**TG 19:1_18:1_20:3**

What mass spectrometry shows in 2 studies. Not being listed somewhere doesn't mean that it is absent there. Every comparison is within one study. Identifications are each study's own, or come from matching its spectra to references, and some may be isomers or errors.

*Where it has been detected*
* MIA PaCa-2 cells (Homo sapiens)	1 study
* liver (Mus musculus)	1 study

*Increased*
* hepatocyte-specific Fitm2 knockout vs floxed control — liver of chow-fed mice — 1.7× (n=5)